== LOC100284083 – Putative plastid-lipid-associated protein 2 chloroplastic, Zea mays [K7UIX3] ==

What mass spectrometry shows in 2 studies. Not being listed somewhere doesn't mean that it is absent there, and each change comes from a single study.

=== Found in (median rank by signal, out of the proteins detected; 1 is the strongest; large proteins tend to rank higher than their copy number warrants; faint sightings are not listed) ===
* leaf; rank 860 of 1500 (2 studies, 800 to 920)

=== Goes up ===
* low nitrogen (10% N) vs high nitrogen (100% N) — leaves of popcorn inbred line P2 (high nitrogen use efficiency) at V6 stage — 2.3× (n=3)
* low nitrogen (10% N) vs high nitrogen (100% N) — leaves of popcorn inbred line L80 (low nitrogen use efficiency) at V6 stage — 1.8× (n=3)